# MALT1 – Mucosa-associated lymphoid tissue lymphoma translocation protein 1, Homo sapiens (entries 1 to 182 of 364)

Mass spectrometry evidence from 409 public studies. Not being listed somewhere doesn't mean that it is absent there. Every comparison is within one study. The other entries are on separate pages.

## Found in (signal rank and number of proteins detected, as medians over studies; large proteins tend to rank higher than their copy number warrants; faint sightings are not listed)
HMy2.C1R cells | rank 560 of 7700 (1 study)
ovarian clear cell carcinoma cells | rank 590 of 6100 (1 study)
JJN-3 cells | rank 860 of 8400 (1 study)
SW1710 cells | rank 490 of 2500 (1 study)
low-grade serous ovarian cancer cells | rank 570 of 3400 (1 study)
mature monocyte-derived dendritic cells | rank 700 of 3800 (1 study)
monocyte-derived mature dendritic cells | rank 900 of 3900 (1 study)
mature monocyte-derived dendritic cells (Homo sapiens with human herpesvirus 1) | rank 910 of 3800 (1 study)
NCI-H929 cells | rank 1400 of 8500 (1 study)
mature monocyte-derived dendritic cells (Homo sapiens with human herpesvirus 2) | rank 940 of 3800 (1 study)
1321N1 cells | rank 1700 of 11000 (1 study)
cultured breast cell line | rank 1400 of 6900 (1 study)
monocyte-derived mature dendritic cells (Homo sapiens with Human alphaherpesvirus 1) | rank 1100 of 3900 (1 study)
monocyte-derived mature dendritic cells (Homo sapiens with Human alphaherpesvirus 2) | rank 1100 of 3900 (1 study)
SNU-C5 cells (Homo sapiens with Escherichia coli) | rank 1700 of 9100 (1 study)
HK-2 cells (Homo sapiens with Severe acute respiratory syndrome coronavirus 2) | rank 1200 of 4300 (1 study)
glioma stem cells | rank 1300 of 5300 (2 studies)
myotubes | rank 1300 of 4800 (1 study)
SNU-C5 cells | rank 1700 of 8000 (1 study)
sperm | rank 1400 of 5000 (3 studies, 1100 to 3000)
NCI-H1975 cells | rank 1800 of 7900 (1 study)
lymphoblastoid cells | rank 1300 of 3600 (2 studies, 960 to 1600)
OCI-Ly1 cells | rank 2000 of 7900 (1 study)
A549-hACE2 cells (Homo sapiens with Severe acute respiratory syndrome coronavirus 2) | rank 1800 of 6700 (1 study)
soleus muscle | rank 1700 of 5800 (1 study)
RC-K8 cells | rank 2000 of 7800 (1 study)
SCC13 cells | rank 1500 of 4400 (1 study)
A549-hACE2 cells | rank 1900 of 6700 (1 study)
glioblastoma cells | rank 2200 of 8700 (2 studies, 1500 to 2900)
BLM cells | rank 2200 of 7700 (1 study)
A549 cells (Homo sapiens with Simian adenovirus Y25 with Severe acute respiratory syndrome coronavirus 2) | rank 2000 of 6400 (1 study)
kidney tubular epithelial cells | rank 2500 of 9200 (1 study)
organotypic epidermis | rank 2200 of 6700 (1 study)
cholangiocytes | rank 2300 of 7500 (1 study)
U251 cells | rank 1900 of 5400 (3 studies, 1500 to 2500)
MRC-5 cells (Homo sapiens with Simian adenovirus Y25 with Severe acute respiratory syndrome coronavirus 2) | rank 2100 of 5900 (1 study)
embryoid bodies | rank 2300 of 7200 (1 study)
foreskin fibroblasts | rank 2300 of 7200 (1 study)
iPSC-derived astrocytes (Homo sapiens with JC polyomavirus) | rank 2300 of 7600 (1 study)
mesangial cells | rank 2200 of 6800 (1 study)
GSC456 glioblastoma stem cells | rank 2300 of 7000 (1 study)
BT-549 cells | rank 2100 of 5900 (4 studies, 1400 to 3300)
glioblastoma stem cells | rank 1600 of 3400 (1 study)
tonsil | rank 2000 of 5000 (1 study)
MRC-5 cells | rank 2200 of 5900 (1 study)
A549 cells (Homo sapiens with Influenza B virus) | rank 2100 of 5300 (1 study)
low-grade serous ovarian carcinoma cell lines | rank 2200 of 5500 (1 study)
hCMEC/D3 cells | rank 2200 of 5500 (2 studies, 1200 to 3200)
LP-1 cells | rank 2700 of 8100 (1 study)
H226 cells | rank 1700 of 3100 (1 study)
CD8+ T cell clones | rank 1600 of 2800 (1 study)
A549-ACE2 cells (Homo sapiens with Severe acute respiratory syndrome-related coronavirus) | rank 2100 of 4800 (1 study)
transplanted colon organoids | rank 2500 of 6700 (1 study)
MM.1S cells | rank 2500 of 6100 (6 studies, 1400 to 3000)
fibroblasts (Homo sapiens with Murine respirovirus) | rank 2700 of 7300 (1 study)
ACHN cells | rank 1900 of 3400 (1 study)
HFFF-TERT fibroblasts (Homo sapiens with Vaccinia virus) | rank 2700 of 6900 (2 studies, 2600 to 2800)
pleura | rank 2400 of 5500 (1 study)
Ewing sarcoma xenograft tumors (Homo sapiens with Mus musculus) | rank 2400 of 5600 (1 study)
HFFF-TERT fibroblasts | rank 2700 of 6900 (2 studies, 2600 to 2700)
HCT116 cells | rank 2500 of 6000 (23 studies, middle half 2000 to 2800)
OCI-AML2 cells | rank 2200 of 4400 (1 study)
iPSC-derived microglia | rank 2700 of 6700 (2 studies, 2300 to 3100)
SaOS-2 cells | rank 2800 of 7000 (1 study)
HUVEC-CS cells | rank 2600 of 5900 (1 study)
HFFF2 cells (Homo sapiens with Human betaherpesvirus 5) | rank 2800 of 6800 (1 study)
ARPE-19 cells | rank 3100 of 8300 (1 study)
SD-1 cells | rank 2600 of 5700 (1 study)
CD4+CCR6+ T cells | rank 2400 of 5000 (1 study)
A549-ACE2 cells (Homo sapiens with Severe acute respiratory syndrome coronavirus 2) | rank 2600 of 5500 (2 studies, 2000 to 3100)
1BR3-hTERT cells | rank 3000 of 7400 (1 study)
BJ-5ta cells | rank 2800 of 6400 (1 study)
HEK293A cells | rank 2300 of 4400 (1 study)
SW480 cells | rank 3000 of 7400 (6 studies, 1300 to 3900)
Caco-2 cells | rank 3000 of 7100 (2 studies, 830 to 5100)
RCC4 cells | rank 2800 of 6300 (1 study)
NALM-6 cells | rank 3200 of 8100 (1 study)
A549-ACE2 cells | rank 2600 of 5300 (2 studies, 1900 to 3300)
bone marrow plasma cells | rank 2800 of 5900 (1 study)
HBEC3-KT cells | rank 2500 of 4600 (1 study)
memory T cells | rank 2700 of 5500 (1 study)
HCCLM3 cells | rank 2800 of 5800 (1 study)
renal proximal tubular epithelial cells (Homo sapiens with BK polyomavirus) | rank 3200 of 7500 (1 study)
K029A cells | rank 3000 of 6600 (1 study)
THP-1 macrophages | rank 3100 of 7100 (1 study)
mesenchymal stem cells | rank 3100 of 6900 (2 studies, 2500 to 3600)
head and neck squamous cell carcinoma tumor | rank 3600 of 9200 (1 study)
Ishikawa cells | rank 2700 of 5400 (2 studies, 2300 to 3100)
QBI-293 cells | rank 3100 of 7000 (1 study)
limbal epithelial stem cells | rank 2400 of 4100 (1 study)
hTERT RPE-1 cells | rank 3300 of 7800 (2 studies, 2800 to 3800)
OPM-2 cells | rank 3400 of 8100 (1 study)
renal proximal tubular epithelial cells | rank 3300 of 7500 (1 study)
RKO cells | rank 3200 of 7000 (5 studies, 2600 to 4500)
A431 cells | rank 3400 of 7900 (1 study)
HT-1080 cells | rank 3500 of 8500 (2 studies, 3200 to 3800)
HFFF2 cells | rank 3100 of 6700 (1 study)
T-ALL cells | rank 3300 of 7500 (1 study)
T-REx-293 cells | rank 3600 of 8900 (1 study)
THP-1 macrophages (Homo sapiens with Vaccinia virus) | rank 3300 of 7200 (1 study)
LS1034 cells | rank 3400 of 7900 (1 study)
dermal fibroblasts | rank 3000 of 5800 (7 studies, 1600 to 4100)
naive T cells | rank 2900 of 5400 (1 study)
TIG-3 cells | rank 3200 of 6700 (1 study)
SK-OV-3 cells | rank 2700 of 4900 (2 studies, 2700 to 2800)
GAMG cells | rank 3300 of 7000 (2 studies, 3100 to 3500)
lymphoma cell lines | rank 3800 of 9100 (1 study)
A549 cells (Homo sapiens with Influenza A virus) | rank 3700 of 8600 (3 studies, 2400 to 4500)
intestinal epithelial cell monolayers | rank 3000 of 5500 (1 study)
K562 cells | rank 3500 of 7700 (5 studies, 910 to 5100)
fibroblasts (Homo sapiens with human cytomegalovirus) | rank 3200 of 6600 (1 study)
A549 cells | rank 3300 of 6900 (17 studies, middle half 2800 to 3600)
embryonic stem cells | rank 3900 of 9300 (2 studies, 2900 to 4800)
RPTEC/TERT1 cells | rank 2500 of 4000 (1 study)
AMO-1 cells | rank 2900 of 5300 (1 study)
skin fibroblasts | rank 2900 of 5100 (4 studies, 2300 to 3500)
Flp-In T-REx 293 cells | rank 3700 of 8300 (1 study)
neural stem cells | rank 3700 of 8400 (2 studies, 2900 to 4500)
COR-L24 cells | rank 3700 of 8500 (1 study)
AC16 cells (Homo sapiens with Severe acute respiratory syndrome coronavirus 2) | rank 2700 of 4400 (1 study)
AGS cells | rank 2900 of 5300 (3 studies, 2400 to 3800)
skin organoid epidermis | rank 3400 of 7100 (1 study)
cervical squamous cell carcinoma cells | rank 3200 of 6300 (1 study)
A-498 cells | rank 3500 of 7400 (1 study)
SUM159PT cells | rank 3300 of 6400 (3 studies, 3100 to 4400)
cancer-associated fibroblasts | rank 3300 of 6400 (1 study)
iPSC-derived macrophages | rank 3500 of 7200 (2 studies, 3300 to 3700)
MCF10A cells | rank 3500 of 7400 (3 studies, 3500 to 4600)
CD8+ CAR-T cells | rank 3300 of 6400 (1 study)
Huh7 cells | rank 3900 of 9000 (4 studies, 2700 to 5000)
lentoid bodies | rank 3900 of 8700 (1 study)
bone marrow mesenchymal stem cells | rank 3100 of 5500 (2 studies, 2300 to 3800)
SK-MEL-28 cells | rank 4300 of 11000 (1 study)
dental pulp stem cells | rank 2700 of 4400 (1 study)
colon cancer cells | rank 3300 of 6100 (1 study)
tumor | rank 3300 of 6200 (1 study)
JHOC-5 cells | rank 3500 of 6900 (2 studies, 1600 to 5300)
A673 cells | rank 3300 of 6300 (1 study)
H441 cells | rank 3700 of 7700 (2 studies, 3500 to 3900)
meibomian gland carcinoma cells | rank 2600 of 3800 (1 study)
A375 cells | rank 3400 of 6500 (8 studies, middle half 2300 to 3700)
MelJuSo cells | rank 3400 of 6700 (1 study)
iPSC-derived cardiomyocytes | rank 3900 of 8600 (2 studies, 2900 to 5000)
PC-3 cells | rank 3700 of 7500 (5 studies, 2400 to 4800)
LNCaP cells | rank 3300 of 6000 (3 studies, 2400 to 5400)
HFFF-TERT fibroblasts (Homo sapiens with Human betaherpesvirus 5) | rank 3600 of 7000 (2 studies, 3200 to 4000)
SEM cells | rank 3900 of 8100 (1 study)
synovial membrane | rank 3600 of 7000 (1 study)
NCI-H2030 cells | rank 3900 of 7900 (1 study)
LPS141 cells | rank 3900 of 8200 (1 study)
KMS-34 cells | rank 3000 of 4700 (1 study)
MDA-MB-231 cells | rank 3500 of 6500 (12 studies, middle half 3100 to 4100)
KURAMOCHI cells | rank 3100 of 5100 (1 study)
HFFF-TERT fibroblasts (Homo sapiens with human cytomegalovirus) | rank 3700 of 7300 (1 study)
SW1990 cells | rank 3700 of 7000 (1 study)
anterior lens capsule | rank 3300 of 5500 (1 study)
CaOV3 cells | rank 3100 of 5000 (1 study)
Calu-3 cells (Homo sapiens with Severe acute respiratory syndrome coronavirus 2) | rank 3800 of 7500 (2 studies, 2800 to 4900)
HaCaT cells | rank 4100 of 8400 (3 studies, 3600 to 5200)
keratinocytes | rank 3100 of 4900 (1 study)
ES-2 cells | rank 3100 of 4800 (1 study)
Ramos cells | rank 3700 of 6700 (2 studies, 3200 to 4100)
DLD-1 cells | rank 4200 of 8900 (3 studies, 3300 to 4500)
kidney tubules | rank 3200 of 5000 (1 study)
SKOV3-IP1 cells | rank 3600 of 6300 (1 study)
WM239A cells | rank 3800 of 7200 (1 study)
U2OS cells | rank 3900 of 7500 (8 studies, middle half 3100 to 4400)
fibroblasts | rank 3800 of 7000 (4 studies, 2700 to 5000)
HEK293 Flp-In cells | rank 4200 of 8400 (1 study)
SCaBER cells | rank 3400 of 5400 (1 study)
osteosarcoma cells | rank 3900 of 7100 (1 study)
SK-MEL-147 cells | rank 4100 of 8000 (1 study)
colorectal cancer organoids | rank 3600 of 6300 (2 studies, 3500 to 3800)
DKFZ-BT66 cells | rank 3500 of 5700 (1 study)
N/TERT keratinocytes | rank 3200 of 4700 (1 study)
HaCaT cells (Homo sapiens with Human alphaherpesvirus 1) | rank 3500 of 5800 (1 study)
testis | rank 3500 of 5700 (1 study)
HepAD38 cells | rank 3100 of 4400 (1 study)
placenta barrier model | rank 3900 of 7000 (1 study)
LS180 cells | rank 4800 of 11000 (1 study)
osteoblasts | rank 3900 of 7100 (1 study)
HEK293 cells | rank 4000 of 7300 (16 studies, middle half 2500 to 4600)